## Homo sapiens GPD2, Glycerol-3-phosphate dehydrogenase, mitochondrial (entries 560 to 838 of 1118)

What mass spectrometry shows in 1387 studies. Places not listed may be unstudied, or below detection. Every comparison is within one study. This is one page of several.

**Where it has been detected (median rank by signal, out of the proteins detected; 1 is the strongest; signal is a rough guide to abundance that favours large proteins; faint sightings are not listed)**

- PL45 cells | no. 980 of 2500 (1 study)
- monocytes | no. 1100 of 2900 (4 studies, 340 to 1300)
- intracellular in epithelial cells (Pseudomonas aeruginosa with Homo sapiens) | no. 1300 of 4200 (1 study)
- memory T cells | no. 1500 of 5500 (1 study)
- granulosa cells | no. 1300 of 4000 (4 studies, 640 to 1600)
- HUVEC-CS cells | no. 1500 of 5900 (1 study)
- myotubes | no. 1200 of 3700 (2 studies, 1100 to 1300)
- mesenchymal stem cells | no. 1400 of 4800 (4 studies, 830 to 2000)
- H9 embryonic stem cells | no. 1300 of 4600 (1 study)
- intervertebral disc | no. 750 of 1400 (1 study)
- iPSC-derived endothelial cells | no. 1600 of 6700 (1 study)
- skin | no. 1200 of 3400 (10 studies, middle half 920 to 1300)
- A375R cells | no. 1500 of 5600 (1 study)
- T47D cells | no. 1300 of 4300 (8 studies, middle half 860 to 1600)
- right ventricle myocardium | no. 1000 of 2600 (1 study)
- ReN-derived astrocytes | no. 970 of 2300 (1 study)
- OCI-AML2 cells | no. 1600 of 6100 (1 study)
- HT-1080 cells | no. 1400 of 5000 (5 studies, 370 to 1900)
- carotid artery | no. 940 of 2200 (1 study)
- umbilical vein endothelial cells | no. 1500 of 5600 (4 studies, 470 to 2400)
- HEK293 Flp-In cells | no. 1900 of 8400 (1 study)
- dental pulp stem cells | no. 1300 of 4400 (1 study)
- KG-1 cells | no. 1600 of 6000 (1 study)
- sperm | no. 1400 of 4500 (6 studies, 1300 to 1800)
- iPSC-derived neuronal cells | no. 1800 of 7600 (1 study)
- SK-MEL-147 cells | no. 1800 of 8000 (1 study)
- WM-266-4 cells | no. 1000 of 2500 (1 study)
- jejunal enteroids | no. 1700 of 6700 (1 study)
- skull bone marrow | no. 1400 of 4300 (1 study)
- heart | no. 1200 of 3500 (4 studies, 1100 to 1500)
- head and neck squamous cell carcinoma tumor | no. 2000 of 9200 (1 study)
- meninges | no. 1100 of 2800 (2 studies, 1000 to 1100)
- Burkitt lymphoma tumor | no. 1500 of 4900 (1 study)
- dermis | no. 1000 of 2500 (2 studies, 580 to 1500)
- SGBS preadipocytes | no. 1100 of 2600 (1 study)
- peripheral blood leukocytes | no. 1300 of 4100 (1 study)
- exocrine pancreas | no. 1600 of 5800 (2 studies, 1400 to 1900)
- subcutaneous adipose tissue | no. 1300 of 3900 (3 studies, 650 to 2200)
- melanoma | no. 1800 of 7300 (3 studies, 340 to 3900)
- iPSC-derived cardiomyocyte differentiation culture | no. 1400 of 4400 (1 study)
- coronary artery endothelial cells | no. 1300 of 3900 (4 studies, 980 to 2400)
- Huh-7 Lunet cells | no. 1100 of 2700 (1 study)
- monocyte-derived dendritic cells | no. 980 of 2100 (1 study)
- oral squamous cell carcinoma | no. 1400 of 4600 (1 study)
- H1944 cells | no. 1100 of 2700 (1 study)
- Expi293F cells | no. 1300 of 3400 (1 study)
- HFF-1 cells | no. 1500 of 4700 (4 studies, 720 to 1700)
- SET-2 cells | no. 1700 of 5900 (1 study)
- trophectoderm stem cells | no. 1200 of 3000 (1 study)
- SK-N-SH cells (Homo sapiens with Severe acute respiratory syndrome coronavirus 2) | no. 1500 of 4600 (1 study)
- SKM-1 cells | no. 1700 of 6000 (1 study)
- JJN-3 cells | no. 2000 of 8400 (1 study)
- left atrial appendage | no. 1000 of 2200 (1 study)
- medulla oblongata | no. 1200 of 2900 (1 study)
- glomeruli | no. 1400 of 4000 (2 studies, 1200 to 1500)
- ascending colon | no. 1000 of 2300 (1 study)
- endometrial stromal cells | no. 780 of 1300 (1 study)
- blood outgrowth endothelial cells | no. 2000 of 8300 (1 study)
- H1975 cells | no. 1200 of 3000 (1 study)
- 143B cells | no. 1500 of 4500 (1 study)
- PNT1A cells | no. 1600 of 5300 (1 study)
- ileal surface epithelium | no. 720 of 1100 (1 study)
- SUIT-2 cells | no. 1100 of 2500 (1 study)
- left ventricle | no. 1600 of 5000 (5 studies, 980 to 2300)
- pelvis bone marrow | no. 1600 of 5500 (1 study)
- hESC-derived organoids | no. 1900 of 7200 (1 study)
- paraganglioma | no. 1300 of 3500 (1 study)
- CHME3 cells | no. 1400 of 3800 (1 study)
- pancreatic ductal adenocarcinoma cells | no. 860 of 1400 (1 study)
- NCI-H1650 cells | no. 1300 of 3300 (1 study)
- frontal lobe | no. 1200 of 3000 (1 study)
- liver endothelial cells | no. 2100 of 8400 (1 study)
- SQ20B cells | no. 1300 of 3200 (1 study)
- OCI-AML5 cells | no. 1700 of 5900 (1 study)
- cardiac fibroblasts | no. 1300 of 3200 (2 studies, 1200 to 1400)
- kidney endothelial cells | no. 2100 of 8500 (1 study)
- pancreatic stroma | no. 1000 of 2000 (1 study)
- Huh7 xenograft tumor (Homo sapiens with Mus musculus) | no. 1500 of 4400 (1 study)
- AGS cells | no. 1700 of 5300 (3 studies, 1600 to 1700)
- regulatory T cells | no. 1300 of 3100 (1 study)
- chorionic villi | no. 900 of 1500 (1 study)
- brain endothelial cells | no. 2100 of 8500 (1 study)
- lung endothelial cells | no. 2100 of 8500 (1 study)
- QBI-293 cells | no. 1900 of 7000 (1 study)
- mammary xenograft tumor (Homo sapiens with Mus musculus) | no. 2100 of 8100 (1 study)
- tonsil | no. 1400 of 3600 (2 studies, 1000 to 1800)
- renal proximal tubular epithelial cells | no. 2000 of 7500 (1 study)
- DLD-1 cells | no. 1500 of 4200 (8 studies, middle half 1400 to 1600)
- THP-1 cells (Homo sapiens with Mycobacterium marinum) | no. 1300 of 3100 (1 study)
- MOLM-13 cells | no. 1800 of 5800 (3 studies, 1500 to 2100)
- 2102Ep cells | no. 1300 of 3200 (1 study)
- UM-UC-3 cells | no. 1500 of 4100 (2 studies, 790 to 2200)
- HEL92.1.7 cells | no. 1800 of 5800 (1 study)
- cardiac endothelial cells | no. 2200 of 8400 (1 study)
- SH-SY5Y cells | no. 2000 of 7500 (13 studies, middle half 1600 to 2400)
- Patu-T cells | no. 1200 of 2800 (1 study)
- NCH82 cells | no. 1200 of 2600 (1 study)
- right atrial appendage | no. 1500 of 3900 (1 study)
- U937 cells | no. 1800 of 5800 (5 studies, 1400 to 4900)
- MEG-01 cells | no. 2000 of 7300 (2 studies, 1900 to 2200)
- Panc-1 cells | no. 1900 of 6600 (5 studies, 1500 to 4000)
- LP-1 cells | no. 2200 of 8100 (1 study)
- lung microvascular endothelial cells | no. 1600 of 4600 (1 study)
- RPMI 8226 cells | no. 1700 of 4900 (1 study)
- double-positive cells | no. 1800 of 5800 (1 study)
- alveoli | no. 910 of 1400 (1 study)
- SK-HEP-1 cells | no. 1500 of 3600 (1 study)
- IGROV1 cells | no. 1700 of 5200 (1 study)
- renal proximal tubular epithelial cells (Homo sapiens with BK polyomavirus) | no. 2100 of 7500 (1 study)
- cardiac organoids | no. 1800 of 5200 (2 studies, 1600 to 1900)
- HEK293T cells | no. 1800 of 5600 (38 studies, middle half 1300 to 2200)
- cholangiocytes | no. 2100 of 7500 (1 study)
- WPMY-1 cells | no. 1400 of 3100 (1 study)
- LX-2 cells | no. 2100 of 7300 (2 studies, 2000 to 2200)
- conventional CD4+ T cells | no. 1300 of 3000 (1 study)
- pancreatic cancer cell lines | no. 1500 of 3500 (1 study)
- CD8+ T cell clones | no. 1300 of 2800 (1 study)
- MM6 cells | no. 1900 of 5900 (1 study)
- HEK293A cells | no. 1600 of 4400 (1 study)
- 1321N1 cells | no. 2600 of 11000 (1 study)
- HL-60 cells | no. 1800 of 5500 (4 studies, 1500 to 3100)
- bone marrow mesenchymal progenitor cells | no. 1500 of 3500 (1 study)
- lung alveoli | no. 1000 of 1700 (1 study)
- OCI-AML3 cells | no. 1900 of 6000 (1 study)
- liver spheroids | no. 1900 of 5900 (1 study)
- HEK293T cells (Homo sapiens with Severe acute respiratory syndrome coronavirus 2) | no. 1800 of 5200 (1 study)
- colon organoids | no. 1500 of 3300 (3 studies, 450 to 1600)
- EA.hy926 cells | no. 2200 of 7900 (2 studies, 1700 to 2800)
- rectal cancer | no. 1600 of 4000 (1 study)
- CD4+ T cells | no. 2200 of 7700 (2 studies, 1300 to 3200)
- appendix | no. 1200 of 2000 (1 study)
- neurons | no. 2000 of 5800 (1 study)
- neural stem cell spheroids | no. 1300 of 2600 (1 study)
- Caki-1 cells | no. 1500 of 3400 (1 study)
- SK-OV-3 cells | no. 1800 of 4800 (3 studies, 960 to 2300)
- brainstem organoids | no. 1400 of 3000 (1 study)
- telencephalic organoids | no. 2000 of 5900 (1 study)
- SK-N-BE(2) cells | no. 2100 of 6600 (2 studies, 2000 to 2200)
- naive T cells | no. 1900 of 5400 (1 study)
- PLB-985 cells | no. 2000 of 5900 (1 study)
- ME-1 cells | no. 2000 of 5800 (1 study)
- stem cell-derived islets | no. 1800 of 4700 (1 study)
- thyroid | no. 1200 of 1900 (3 studies, 440 to 1200)
- K562 cells | no. 2100 of 6200 (20 studies, middle half 1100 to 2500)
- iPSC-derived midbrain dopaminergic neurons | no. 2200 of 6800 (2 studies, 1600 to 2800)
- MV4-11 cells | no. 2300 of 7000 (4 studies, 1700 to 2600)
- CD3+ T cells | no. 1500 of 3100 (1 study)
- gastric tumor tissue immune cells | no. 1100 of 1600 (1 study)
- RS4;11 cells | no. 2100 of 5800 (1 study)
- iPSC-derived cortical neurons | no. 2000 of 5500 (2 studies, 760 to 3300)
- distal colon | no. 1100 of 1600 (1 study)
- epidermis of skin equivalent | no. 1700 of 3700 (1 study)
- ChiPS4 cells | no. 1700 of 3900 (1 study)
- myocardium | no. 1500 of 2800 (1 study)
- myoblasts | no. 1600 of 3400 (1 study)
- SKOV3-IP1 cells | no. 2200 of 6300 (1 study)
- Ramos cells | no. 2100 of 5500 (4 studies, 960 to 2200)
- cytotrophoblast progenitor cells | no. 1500 of 2900 (1 study)
- mitral valve | no. 1600 of 3000 (1 study)
- HepaRG cells | no. 1400 of 2200 (3 studies, 1000 to 1500)
- MNT-1 cells | no. 2200 of 5800 (2 studies, 1900 to 2500)
- T cells | no. 1900 of 4400 (5 studies, 1200 to 3400)
- teratoma | no. 1700 of 3400 (1 study)
- SK-N-BE(2) cells (Homo sapiens with Human alphaherpesvirus 3) | no. 2200 of 5600 (1 study)
- ECRF24 cells | no. 1700 of 3300 (1 study)
- HFF-1 cells (Homo sapiens with Monkeypox virus) | no. 1600 of 3000 (1 study)
- RCC4 cells | no. 2400 of 6300 (1 study)
- C-28/I2 cells | no. 1800 of 3800 (1 study)
- H1792 cells | no. 1600 of 2900 (1 study)
- NBL-S cells | no. 1900 of 3900 (1 study)
- interventricular septum | no. 2200 of 5400 (1 study)
- myoblasts (Homo sapiens with Zika virus) | no. 1700 of 3300 (1 study)
- NCI-H929 cells | no. 2800 of 8500 (1 study)
- CD4+ CAR-T cells | no. 2200 of 5100 (1 study)
- IMR-32 cells | no. 1700 of 3200 (1 study)
- left ventricle myocardium | no. 1600 of 2700 (2 studies, 1400 to 1800)
- CFPAC-1 cells | no. 1400 of 2200 (2 studies)
- Flp-In 293 cells | no. 2700 of 7700 (1 study)
- BT40 cells | no. 2100 of 4600 (1 study)
- HCT-15 cells | no. 2400 of 5900 (2 studies, 2000 to 2800)
- stratum corneum | no. 1900 of 3500 (1 study)
- A673 cells | no. 2400 of 5900 (2 studies, 1200 to 3600)
- UT-7 cells | no. 2500 of 5900 (1 study)
- JeKo-1 cells | no. 2400 of 5500 (1 study)
- colon submucosa/wall | no. 1800 of 3000 (1 study)
- CD8+ CAR-T cells | no. 2600 of 6400 (1 study)
- LN-18 cells | no. 1500 of 2300 (1 study)
- OCI-Ly1 cells | no. 2900 of 7900 (1 study)
- aortic valve | no. 2000 of 3800 (1 study)
- BJ fibroblasts | no. 1600 of 2500 (1 study)
- uterine fluid | no. 1600 of 2400 (1 study)
- kidney organoids | no. 2200 of 4200 (1 study)
- urine | no. 1600 of 2300 (1 study)
- HepG2 cells | no. 2500 of 5500 (4 studies, 960 to 3900)
- pheochromocytoma cells | no. 2000 of 3600 (1 study)
- U1 cells (Homo sapiens with Human immunodeficiency virus 1) | no. 2700 of 6400 (1 study)
- OPM-2 cells | no. 3100 of 8100 (1 study)
- trophoblast stem cells | no. 2500 of 5200 (2 studies, 1200 to 3800)
- OVCAR-8 cells | no. 2800 of 6300 (2 studies, 1700 to 3800)
- HMEC-1 cells | no. 2000 of 3300 (1 study)
- iPSC-derived myoblasts | no. 2700 of 5700 (1 study)
- liver | no. 2500 of 4900 (12 studies, middle half 2300 to 3100)
- KG-1a cells | no. 2800 of 6000 (1 study)
- EOL-1 cells | no. 2800 of 5900 (1 study)
- kidney tubules | no. 2600 of 5000 (1 study)
- MUTZ-3 cells | no. 2500 of 4200 (1 study)
- BE(2)-C cells | no. 3400 of 7400 (1 study)
- HMy2.C1R cells | no. 3500 of 7700 (1 study)
- A1847 cells | no. 2700 of 4400 (1 study)
- MM.1S cells | no. 3400 of 7100 (2 studies, 1200 to 5600)
- anterior lens capsule | no. 3000 of 5500 (1 study)
- primary hepatocytes | no. 3200 of 5400 (2 studies, 2900 to 3500)
- Jurkat cells | no. 4000 of 8000 (4 studies, 1000 to 5500)
- hepatocytes | no. 3200 of 5200 (2 studies, 3100 to 3400)
- MAST109 cells | no. 4400 of 8700 (1 study)
- KCNR cells | no. 4800 of 8700 (1 study)
- Mast97 cells | no. 5700 of 8700 (1 study)

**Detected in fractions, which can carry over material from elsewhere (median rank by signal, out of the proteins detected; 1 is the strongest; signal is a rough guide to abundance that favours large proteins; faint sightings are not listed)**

- angular gyrus, sarkosyl-insoluble fraction | no. 27 of 7500 (1 study)
- PC-3 cells, extracellular vesicles | no. 46 of 3600 (1 study)
- HCT116 cells, mitochondria | no. 44 of 1900 (2 studies, 25 to 63)
- U2OS cells, mitochondria | no. 54 of 2100 (1 study)
- Caco-2 cells, membranes | no. 65 of 2600 (1 study)
- fetal cortex cerebroids, insoluble extracellular matrix fraction | no. 70 of 2500 (1 study)
- SH-SY5Y cells, mitochondria | no. 91 of 3000 (1 study)
- fibroblasts, mitochondria | no. 84 of 2300 (1 study)
- retina, RIPA buffer extract | no. 130 of 4600 (1 study)
- fetal cortex cerebroids, soluble ECM fraction | no. 110 of 2800 (1 study)
- retina, lysis buffer extract | no. 140 of 4400 (1 study)
- cerebral cortex, synaptoneurosomes | no. 150 of 5400 (1 study)
- SK-BR-3 cells, membranes | no. 110 of 2500 (1 study)
- PC-3 cells, membranes | no. 150 of 4600 (1 study)
- hippocampus, RIPA buffer extract | no. 150 of 4200 (1 study)
- angular gyrus, Sarkosyl-soluble fraction | no. 160 of 4000 (1 study)
- U2OS cells, mitochondrial membranes | no. 150 of 3600 (1 study)
- HepG2 cells, mitochondria | no. 100 of 1700 (1 study)
- NCI-H358 cells in decellularized lung scaffold, extracellular matrix extract (Homo sapiens with Rattus norvegicus) | no. 150 of 3000 (1 study)
- middle frontal gyrus, membranes | no. 110 of 1700 (1 study)
- HCT116 cells, cytoplasm | no. 150 of 2700 (1 study)
- SHEP21N cells, membranes | no. 180 of 3200 (1 study)
- metastatic melanoma tissue, extracellular vesicles | no. 240 of 6000 (1 study)
- substantia nigra, synaptosomes | no. 110 of 1100 (1 study)
- HAP1 cells, mitochondria | no. 190 of 2700 (1 study)
- MCF7 cells, membrane and organelle fraction | no. 150 of 1800 (1 study)
- MRC-5 cells, membranes | no. 110 of 870 (1 study)
- skin, amyloid fibril extract | no. 160 of 1900 (1 study)
- LNCaP cells, extracellular vesicles | no. 240 of 3800 (1 study)
- gastric mucus, mucus | no. 120 of 970 (1 study)
- HCT116 cells, nucleus | no. 250 of 4100 (2 studies, 97 to 390)
- fibroblasts, organelles (Homo sapiens with Murine respirovirus) | no. 320 of 6700 (1 study)
- HCT116 cells, membranes | no. 220 of 3100 (2 studies, 84 to 350)
- spinal cord, synaptoneurosomes | no. 310 of 5500 (1 study)
- PNT2 cells, membranes | no. 230 of 3000 (1 study)
- fibroblasts, organelles | no. 340 of 6700 (1 study)
- K562 cells, mitochondria | no. 240 of 3100 (1 study)
- fibroblasts, nucleus (Homo sapiens with Murine respirovirus) | no. 370 of 6600 (1 study)
- fibroblasts, nucleus | no. 400 of 6600 (1 study)
- blood plasma, extracellular vesicles | no. 260 of 2700 (2 studies, 170 to 350)
- kidney tubulointerstitium, cellular fraction | no. 230 of 2000 (1 study)
- N/TERT keratinocytes, cell surface | no. 290 of 2800 (1 study)
- MCF-7 cells, extracellular vesicles | no. 260 of 2100 (1 study)
- induced pluripotent stem cells, mitochondria-enriched membranes | no. 330 of 3300 (1 study)
- SK-N-AS cells, plasma membrane | no. 390 of 4400 (1 study)
- skeletal muscle, mitochondria-enriched fraction | no. 200 of 1100 (1 study)
- iPSC-derived cortical neurons, insoluble fraction | no. 340 of 3200 (1 study)
- glioblastoma cells, mitochondria-associated membranes | no. 540 of 7500 (1 study)
- lung adenocarcinoma cell lines, membranes | no. 290 of 2200 (1 study)
- HEK293 cells, mitochondria | no. 340 of 2900 (7 studies, 130 to 880)
- U2OS cells, mitochondria-enriched membranes | no. 400 of 3900 (1 study)
- MCF7 cells, nucleus | no. 200 of 980 (1 study)
- glomerulus, cellular fraction | no. 310 of 2300 (1 study)
- HEK293T cells, mitoribosomes | no. 160 of 580 (1 study)
- naive pluripotent stem cells, chromatin | no. 500 of 5600 (1 study)
- HEK293T cells, mitochondria | no. 360 of 2800 (3 studies, 300 to 540)
- pancreatic cancer cell lines, nucleus | no. 360 of 2800 (1 study)
- MCF-12F cells, mitochondria | no. 320 of 2100 (1 study)
- MDA-MB-231 cells, membranes | no. 500 of 4300 (1 study)
- cerebral cortex, microvessels | no. 620 of 6100 (1 study)
- engineered vascular tissue, soluble extract | no. 740 of 8100 (1 study)
- NCI-H358 tumoroids, extracellular matrix extract | no. 420 of 2500 (1 study)